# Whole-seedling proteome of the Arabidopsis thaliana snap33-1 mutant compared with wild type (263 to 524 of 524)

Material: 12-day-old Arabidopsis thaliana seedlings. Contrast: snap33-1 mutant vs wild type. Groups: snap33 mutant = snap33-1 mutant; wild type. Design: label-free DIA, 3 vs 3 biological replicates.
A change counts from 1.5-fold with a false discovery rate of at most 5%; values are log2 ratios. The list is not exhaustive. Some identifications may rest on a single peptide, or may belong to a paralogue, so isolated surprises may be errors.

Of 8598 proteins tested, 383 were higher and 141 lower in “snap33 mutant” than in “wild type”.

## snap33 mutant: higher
• At4g37310 Cytochrome P450 like protein [AT4G37310]: +2.0
• At3g51890 Clathrin light chain 3 [F4J5M9]: +1.9
• FAO4B Long-chain-alcohol oxidase FAO4B [Q94BP3]: +1.9
• At1g31550 GDSL esterase/lipase At1g31550 [Q9C857]: +1.9
• ATTI3 Defensin-like protein 194 [O22867]: +1.9
• DMR6 Protein DOWNY MILDEW RESISTANCE 6 [Q9FLV0]: +1.9
• PER34 Peroxidase 34 [Q9SMU8]: +1.9
• ARD1 Acireductone dioxygenase 1 [O48707]: +1.9
• NIT4 Bifunctional nitrilase/nitrile hydratase NIT4 [P46011]: +1.9
• CRT3 Calreticulin-3 [O04153]: +1.9
• At1g11330 G-type lectin S-receptor-like serine/threonine-protein kinase At1g11330 [Q9SXB8]: +1.9
• AT4G08810.1: +1.9
• 4CLL5 Peroxisomal OPC-8:0-CoA ligase 1 [Q84P21]: +1.9
• CPK12 Calcium-dependent protein kinase 12 [Q42396]: +1.8
• RTM1 Protein RESTRICTED TEV MOVEMENT 1 [Q9SE37]: +1.8
• ALIS1 ALA-interacting subunit 1 [Q9LTW0]: +1.8
• CML12 Calmodulin-like protein 12 [P25071]: +1.8
• UGT87A2 UDP-glycosyltransferase 87A2 [O64733]: +1.8
• LOX2 Lipoxygenase 2, chloroplastic [P38418]: +1.8
• At2g19940 Probable N-acetyl-gamma-glutamyl-phosphate reductase, chloroplastic [Q93Z70]: +1.8
• SRG1 Protein SRG1 [Q39224]: +1.8
• At1g23400 CRS2-associated factor 2, chloroplastic [Q9LDA9]: +1.8
• At1g63310 Uncharacterized protein At1g63310 [AT1G63310]: +1.8
• RTNLB14 Reticulon-like protein B14 [A2RVT6]: +1.8
• At4g04750 Sugar transporter ERD6-like 14 [Q8GXK5]: +1.8
• At4g27740 Protein yippee-like At4g27740 [Q2V3E2]: +1.8
• At2g21590 Probable glucose-1-phosphate adenylyltransferase large subunit, chloroplastic [Q9SIK1]: +1.7
• RBL4 RHOMBOID-like protein 4 [F4JBM4]: +1.7
• LCAT1 Lecithin-cholesterol acyltransferase-like 1 [Q9FZI8]: +1.7
• CRRSP55 Cysteine-rich repeat secretory protein 55 [Q9LV60]: +1.7
• BXL5 Probable beta-D-xylosidase 5 [Q9LJN4]: +1.7
• At1g15790 F7H2.13 protein [AT1G15790]: +1.7
• At3g16530 Lectin-like protein At3g16530 [Q9LK72]: +1.7
• TIM Triosephosphate isomerase, chloroplastic [Q9SKP6]: +1.7
• WHY2 Single-stranded DNA-binding protein WHY2, mitochondrial [Q8VYF7]: +1.7
• CPK29 Calcium-dependent protein kinase 29 [Q8RWL2]: +1.7
• UGT75B1 UDP-glycosyltransferase 75B1 [Q9LR44]: +1.7
• ABCG7 ABC transporter G family member 7 [Q9ZU35]: +1.6
• JAL33 Jacalin-related lectin 33 [O04311]: +1.6
• At4g24350 Phosphorylase superfamily protein [AT4G24350]: +1.6
• MSBP2 Membrane steroid-binding protein 2 [Q9M2Z4]: +1.6
• ARL8C ADP-ribosylation factor-like protein 8c [Q8W4C8]: +1.6
• At1g10865 Cytochrome C oxidase assembly factor [AT1G10865]: +1.6
• QCR7-2 Cytochrome b-c1 complex subunit 7-2, mitochondrial [F4JWS8]: +1.6
• PER53 Peroxidase 53 [Q42578]: +1.6
• At5g01210 AT5g01210/F7J8_190 [AT5G01210]: +1.6
• MGL Methionine gamma-lyase [Q9SGU9]: +1.6
• At3g16850 Pectin lyase-like superfamily protein [AT3G16850]: +1.6
• At5g60030 Uncharacterized protein [AT5G60030]: +1.6
• At4g23680 Bet v I/Major latex protein domain-containing protein [AT4G23680]: +1.6
• GET3D ATPase GET3D, chloroplastic [Q6DYE4]: +1.5
• At1g02360 Glycoside hydrolase family 19 catalytic domain-containing protein [AT1G02360]: +1.5
• LYK5 Protein LYK5 [O22808]: +1.5
• DTX47 Protein DETOXIFICATION 47, chloroplastic [Q945F0]: +1.5
• LOX4 Lipoxygenase 4, chloroplastic [Q9FNX8]: +1.5
• MPK3 Mitogen-activated protein kinase 3 [Q39023]: +1.5
• PBL19 Probable serine/threonine-protein kinase PBL19 [Q9LTC0]: +1.5
• At5g03610 GDSL esterase/lipase At5g03610 [Q9LZS7]: +1.5
• CYP74A Allene oxide synthase, chloroplastic [Q96242]: +1.5
• At5g02940 Putative ion channel POLLUX-like 1 [Q8VZM7]: +1.5
• PNG1 Peptide-N(4)-(N-acetyl-beta-glucosaminyl)asparagine amidase [Q9FGY9]: +1.4
• At3g28270 UPF0496 protein At3g28270 [Q9LHD9]: +1.4
• TENA_E Bifunctional TENA-E protein [Q9ASY9]: +1.4
• PAP17 Purple acid phosphatase 17 [Q9SCX8]: +1.4
• HNL Alpha-hydroxynitrile lyase [Q9LFT6]: +1.4
• At1g16730 Uncharacterized protein At1g16730 [AT1G16730]: +1.4
• ROH1D Protein ROH1D [Q9CA69]: +1.4
• PER14 Peroxidase 14 [Q9SI17]: +1.4
• CAR7 Protein C2-DOMAIN ABA-RELATED 7 [Q9SSL1]: +1.4
• FTB Protein farnesyltransferase subunit beta [Q38920]: +1.4
• IGMT4 Indole glucosinolate O-methyltransferase 4 [Q9LPU8]: +1.4
• AT4G12290.1: +1.4
• At3g19010 Fe2OG dioxygenase domain-containing protein [AT3G19010]: +1.4
• SDR2b Short-chain dehydrogenase/reductase 2b [Q9ZUH5]: +1.4
• At5g52320 CYP96A4 [AT5G52320]: +1.4
• EDS1 Protein EDS1 [Q9SU72]: +1.4
• RPS5B Small ribosomal subunit protein uS7y [P51427]: +1.4
• At2g23200 Probable receptor-like protein kinase At2g23200 [O22187]: +1.3
• At1g43910 AAA-ATPase At1g43910 [Q9LP11]: +1.3
• PAD4 Lipase-like PAD4 [Q9S745]: +1.3
• TET8 Tetraspanin-8 [Q8S8Q6]: +1.3
• TIR Toll/interleukin-1 receptor-like protein [Q9SSN3]: +1.3
• AT4G37370.1: +1.3
• GLL22 GDSL esterase/lipase 22 [Q1H583]: +1.3
• COR15A Protein COLD-REGULATED 15A, chloroplastic [Q42512]: +1.3
• PSL4 Glucosidase 2 subunit beta [Q9FM96]: +1.3
• At1g55450 S-adenosyl-L-methionine-dependent methyltransferases superfamily protein [AT1G55450]: +1.3
• TRX5 Thioredoxin H5 [Q39241]: +1.3
• BHLH80 Transcription factor bHLH80 [Q9C8P8]: +1.3
• At4g16260 Probable glucan endo-1,3-beta-glucosidase At4g16260 [Q8VZJ2]: +1.3
• At4g03020 Transducin family protein [AT4G03020]: +1.3
• At1g12200 Flavin-containing monooxygenase FMO GS-OX-like 2 [Q9FWW9]: +1.3
• At5g23890 AT5G23890 protein [AT5G23890]: +1.2
• PME68 Probable pectinesterase 68 [Q8LPF3]: +1.2
• CERK1 Chitin elicitor receptor kinase 1 [A8R7E6]: +1.2
• NDA2 Internal alternative NAD(P)H-ubiquinone oxidoreductase A2, mitochondrial [O80874]: +1.2
• OPR3 12-oxophytodienoate reductase 3 [Q9FUP0]: +1.2
• At5g15870 glucan endo-1,3-beta-D-glucosidase [AT5G15870]: +1.2
• At4g34150 At4g34150 [AT4G34150]: +1.2
• LARP6A La-related protein 6A [Q94A38]: +1.2
• SUS6 Sucrose synthase 6 [Q9FX32]: +1.2
• At4g20830 Berberine bridge enzyme-like 19 [Q9SVG4]: +1.2
• RAP RAP domain-containing protein, chloroplastic [Q8VZE7]: +1.2
• PPDK Pyruvate, phosphate dikinase 1, chloroplastic [O23404]: +1.2
• PMAT1 Phenolic glucoside malonyltransferase 1 [Q940Z5]: +1.2
• JAL34 Jacalin-related lectin 34 [O04310]: +1.2
• UGT92A1 UDP-glycosyltransferase 92A1 [Q9LXV0]: +1.2
• AT3G23570.1: +1.2
• UGT85A1 UDP-glycosyltransferase 85A1 [Q9SK82]: +1.2
• NAT6 Nucleobase-ascorbate transporter 6 [Q27GI3]: +1.2
• AMT1-1 Ammonium transporter 1 member 1 [P54144]: +1.2
• ALPHAC-AD AP-2 complex subunit alpha-2 [Q8LPK4]: +1.2
• JAL4 Jacalin-related lectin 4 [Q9LQ31]: +1.2
• AOC3 Allene oxide cyclase 3, chloroplastic [Q9LS01]: +1.2
• At3g02770 Putative 4-hydroxy-4-methyl-2-oxoglutarate aldolase 1 [Q9M8R9]: +1.1
• GSTF12 Glutathione S-transferase F12 [Q9FE46]: +1.1
• GRXC1 Glutaredoxin-C1 [Q8L8T2]: +1.1
• CAD8 Cinnamyl alcohol dehydrogenase 8 [Q02972]: +1.1
• HIR2 Hypersensitive-induced response protein 2 [Q9CAR7]: +1.1
• NOF1 Protein NUCLEOLAR FACTOR 1 [Q8H1E7]: +1.1
• ACO4 1-aminocyclopropane-1-carboxylate oxidase 4 [Q06588]: +1.1
• At1g60730 Probable aldo-keto reductase 5 [Q9ASZ9]: +1.1
• At4g02530 Thylakoid lumenal 16.5 kDa protein, chloroplastic [O22773]: +1.1
• AT3G44100.1: +1.1
• TIF3C1 Eukaryotic translation initiation factor 3 subunit C [O49160]: +1.1
• CML35 Probable calcium-binding protein CML35 [P30188]: +1.1
• NIT2 Nitrilase 2 [P32962]: +1.1
• MIK2 MDIS1-interacting receptor like kinase 2 [Q8VZG8]: +1.1
• At5g48380 Probably inactive leucine-rich repeat receptor-like protein kinase At5g48380 [Q9ASS4]: +1.0
• At1g24050 At1g24050/T23E23_11 [AT1G24050]: +1.0
• DPL1 Sphingosine-1-phosphate lyase [Q9C509]: +1.0
• FBP1 Folate-binding protein 1 [Q94BQ5]: +1.0
• BGLU25 Probable inactive beta-glucosidase 25 [O82772]: +1.0
• AOX1A Ubiquinol oxidase 1a, mitochondrial [Q39219]: +1.0
• At1g29660 GDSL esterase/lipase At1g29660 [Q9C7N5]: +1.0
• At1g01630 Putative polyphosphoinositide binding protein [AT1G01630]: +1.0
• NHL2 NDR1/HIN1-like protein 2 [Q9SRN1]: +1.0
• LYM2 LysM domain-containing GPI-anchored protein 2 [O23006]: +1.0
• PGIP1 Polygalacturonase inhibitor 1 [Q9M5J9]: +1.0
• ESM1 GDSL esterase/lipase ESM1 [Q9LJG3]: +1.0
• At5g48370 HotDog ACOT-type domain-containing protein [AT5G48370]: +1.0
• GH3.5 Indole-3-acetic acid-amido synthetase GH3.5 [O81829]: +1.0
• At3g01920 Threonylcarbamoyl-AMP synthase [AT3G01920]: +1.0
• At5g45490 Probable disease resistance protein At5g45490 [Q9FHI7]: +1.0
• GH3.6 Indole-3-acetic acid-amido synthetase GH3.6 [Q9LSQ4]: +1.0
• PER49 Peroxidase 49 [O23237]: +1.0
• SEOB Protein SIEVE ELEMENT OCCLUSION B [Q9SS87]: +1.0
• LRR-RLK Probable leucine-rich repeat receptor-like serine/threonine-protein kinase At3g14840 [C0LGN2]: +1.0
• AIG2B Protein AIG2 B [Q9MBH2]: +1.0
• GDPDL1 Glycerophosphodiester phosphodiesterase GDPDL1 [Q7Y208]: +1.0
• CLPD Chaperone protein ClpD, chloroplastic [P42762]: +1.0
• SYP121 Syntaxin-121 [Q9ZSD4]: +0.9
• SUC1 Sucrose transport protein SUC1 [Q39232]: +0.9
• GLO4 Peroxisomal (S)-2-hydroxyacid oxidase GLO4 [Q9LJH5]: +0.9
• EULS3 Ricin B-like lectin EULS3 [Q945P1]: +0.9
• IGPS Indole-3-glycerol phosphate synthase, chloroplastic [P49572]: +0.9
• GRXS12 Monothiol glutaredoxin-S12, chloroplastic [Q8LBS4]: +0.9
• PAT1 Anthranilate phosphoribosyltransferase, chloroplastic [Q02166]: +0.9
• CAD5 Cinnamyl alcohol dehydrogenase 5 [O49482]: +0.9
• UGT79B2 UDP-glycosyltransferase 79B2 [Q9T080]: +0.9
• At1g49750 At1g49750 [AT1G49750]: +0.9
• At5g44400 Berberine bridge enzyme-like 26 [Q9FKU8]: +0.9
• APR1 5'-adenylylsulfate reductase 1, chloroplastic [P92979]: +0.9
• ML3 MD-2-related lipid-recognition protein 3 [Q9FF98]: +0.9
• CPK5 Calcium-dependent protein kinase 5 [Q38871]: +0.9
• FLR1 Leucine-rich repeat protein FLOR 1 [Q9LH52]: +0.9
• DJ1E DJ-1 protein homolog E [Q9ZV19]: +0.9
• At3g62820 Pectinesterase inhibitor domain-containing protein [AT3G62820]: +0.9
• At4g36210 Transmembrane/coiled-coil protein (DUF726) [AT4G36210]: +0.9
• PBP1 PYK10-binding protein 1 [O04314]: +0.9
• At5g01260 Carbohydrate-binding-like fold [AT5G01260]: +0.9
• At2g36360 AT2G36360 protein [AT2G36360]: +0.9
• RBOHD Respiratory burst oxidase homolog protein D [Q9FIJ0]: +0.9
• BGLU16 Beta-glucosidase 16 [Q9M1D0]: +0.9
• TPS5 Alpha,alpha-trehalose-phosphate synthase [UDP-forming] 5 [O23617]: +0.9
• At1g67360 REF/SRPP-like protein At1g67360 [Q9FYF7]: +0.9
• PHS2 Alpha-glucan phosphorylase 2, cytosolic [Q9SD76]: +0.9
• ASA1 Anthranilate synthase alpha subunit 1, chloroplastic [P32068]: +0.9
• JAL22 Jacalin-related lectin 22 [O80950]: +0.9
• TSB1 Tryptophan synthase beta chain 1, chloroplastic [P14671]: +0.8
• At1g52780 RING-type E3 ubiquitin transferase [AT1G52780]: +0.8
• PDIL1-2 Protein disulfide isomerase-like 1-2 [Q9SRG3]: +0.8
• BGLU23 Beta-glucosidase 23 [Q9SR37]: +0.8
• SEOA Protein SIEVE ELEMENT OCCLUSION A [Q93XX2]: +0.8
• AIR12 Auxin-induced in root cultures protein 12 [Q94BT2]: +0.8
• At4g18440 Adenylosuccinate lyase [AT4G18440]: +0.8
• At5g17190 Endoplasmic reticulum transmembrane protein [AT5G17190]: +0.8
• PAI1 N-(5'-phosphoribosyl)anthranilate isomerase 1, chloroplastic [Q42440]: +0.8
• P4H7 Probable prolyl 4-hydroxylase 7 [Q8L970]: +0.8
• PER50 Peroxidase 50 [Q43731]: +0.8
• HPT1 Homogentisate phytyltransferase 1, chloroplastic [Q8VWJ1]: +0.8
• At2g03980 GDSL esterase/lipase At2g03980 [Q9SIF5]: +0.8
• At1g08160 Uncharacterized protein At1g08160 [Q8VZ13]: +0.8
• MBD11 Methyl-CpG-binding domain-containing protein 11 [Q9LW00]: +0.8
• At5g26280 AT5g26280/T19G15_130 [AT5G26280]: +0.8
• ASPG1 Protein ASPARTIC PROTEASE IN GUARD CELL 1 [Q9LS40]: +0.7
• PCS1 Glutathione gamma-glutamylcysteinyltransferase 1 [Q9S7Z3]: +0.7
• CBF5 H/ACA ribonucleoprotein complex subunit 4 [Q9LD90]: +0.7
• At5g40670 Cystinosin homolog [P57758]: +0.7
• At1g22510 E3 ubiquitin-protein ligase RNF170 [AT1G22510]: +0.7
• GH3.15 Indole-3-acetic acid-amido synthetase GH3.15 [Q8GZ29]: +0.7
• At5g64430 At5g64430 [AT5G64430]: +0.7
• ETFA Electron transfer flavoprotein subunit alpha, mitochondrial [Q9C6I6]: +0.7
• At2g40600 Appr-1-p processing enzyme family protein [AT2G40600]: +0.7
• RABE1A Ras-related protein RABE1a [O24466]: +0.7
• SCAMP3 Secretory carrier-associated membrane protein 3 [Q9M5P2]: +0.7
• At3g55430 glucan endo-1,3-beta-D-glucosidase [AT3G55430]: +0.7
• ACA2 Calcium-transporting ATPase 2, plasma membrane-type [O81108]: +0.7
• At4g39840 Cell wall integrity/stress response component-like protein [AT4G39840]: +0.7
• GGP1 Gamma-glutamyl peptidase 1 [Q9M0A7]: +0.7
• HIR3 Hypersensitive-induced response protein 3 [Q9SRH6]: +0.7
• PER15 Peroxidase 15 [Q9SI16]: +0.7
• At1g59960 NADP-dependent oxidoreductase domain-containing protein [AT1G59960]: +0.7
• At3g51000 soluble epoxide hydrolase [AT3G51000]: +0.7
• At4g09750 NAD(P)-binding Rossmann-fold superfamily protein [AT4G09750]: +0.7
• AHL 3',5'-bisphosphate nucleotidase AHL [Q38945]: +0.7
• CRK2 Cysteine-rich receptor-like protein kinase 2 [Q9CAL3]: +0.7
• At4g01870 TolB protein-like protein [AT4G01870]: +0.7
• ACA1 Calcium-transporting ATPase 1 [Q37145]: +0.7
• At4g22690 Putative cytochrome P450 protein [AT4G22690]: +0.7
• MO2 Monooxygenase 2 [O81816]: +0.7
• ABCG36 ABC transporter G family member 36 [Q9XIE2]: +0.7
• RGP1 UDP-arabinopyranose mutase 1 [Q9SRT9]: +0.7
• DELTA-OAT Ornithine aminotransferase, mitochondrial [Q9FNK4]: +0.7
• NQR NADPH:quinone oxidoreductase [Q9LK88]: +0.7
• HACL 2-hydroxyacyl-CoA lyase [Q9LF46]: +0.7
• PA200 Proteasome activator subunit 4 [F4JC97]: +0.7
• RLP54 Receptor-like protein 54 [F4KHA2]: +0.7
• At1g61900 Uncharacterized GPI-anchored protein At1g61900 [Q8GUI4]: +0.7
• At5g67150 HXXXD-type acyl-transferase family protein [AT5G67150]: +0.7
• DTX16 Protein DETOXIFICATION 16 [Q9FHB6]: +0.6
• ISA3 Isoamylase 3, chloroplastic [Q9M0S5]: +0.6
• TSA1 Tryptophan synthase alpha chain, chloroplastic [Q42529]: +0.6
• ABCD1 ABC transporter D family member 1 [Q94FB9]: +0.6
• PCBER1 Phenylcoumaran benzylic ether reductase 1 [Q9T030]: +0.6
• NIT1 Nitrilase 1 [P32961]: +0.6
• GSTF10 Glutathione S-transferase F10 [P42761]: +0.6
• At4g25900 glucose-6-phosphate 1-epimerase [AT4G25900]: +0.6
• PLDBETA1 Phospholipase D beta 1 [P93733]: +0.6
• IGMT3/IGMT2 Indole glucosinolate O-methyltransferase 3 [Q9LPU6]: +0.6
• MKK2 Mitogen-activated protein kinase kinase 2 [Q9S7U9]: +0.6
• At4g03200 Uncharacterized protein At4g03200 [AT4G03200]: +0.6
• SRC2 Protein SRC2 homolog [O04023]: +0.6
• CYP71B28 Cytochrome P450 71B28 [Q9SAE3]: +0.6
• At5g65750 2-oxoglutarate dehydrogenase, E1 component [AT5G65750]: +0.6
• CYCLASE1 Cyclase-like protein 1 [Q93V74]: +0.6
• LACS8 Long chain acyl-CoA synthetase 8 [Q9SJD4]: +0.6
• NSP5 Thiohydroximate-O-sulfate sulfur/sulfate-lyase (nitrile-forming) NSP5 [Q93XW5]: +0.6
• KLCR3 Protein KINESIN LIGHT CHAIN-RELATED 3 [F4HSX9]: +0.6
• CYP71B6 Cytochrome P450 71B6 [O65787]: +0.6
• MPK4 Mitogen-activated protein kinase 4 [Q39024]: +0.6
• PDC2 Pyruvate decarboxylase 2 [Q9FFT4]: +0.6

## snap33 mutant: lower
• At4g37920 Uncharacterized protein At4g37920 [Q84WN0]: -0.6
• ABCI7 Protein ABCI7, chloroplastic [Q9LQK7]: -0.6
• FLA13 Fasciclin-like arabinogalactan protein 13 [Q9FFH6]: -0.6
• NIA2 Nitrate reductase [NADH] 2 [P11035]: -0.6
• PATL1 Patellin-1 [Q56WK6]: -0.6
• AT4G21445.1: -0.6
• At5g24490 30S ribosomal protein [AT5G24490]: -0.6
• LIL3.2 Light-harvesting complex-like protein 3 isotype 2, chloroplastic [Q6NKS4]: -0.6
• GUN4 Tetrapyrrole-binding protein, chloroplastic [Q9LX31]: -0.6
• BPG2 GTP-binding protein BRASSINAZOLE INSENSITIVE PALE GREEN 2, chloroplastic [Q8W4I6]: -0.6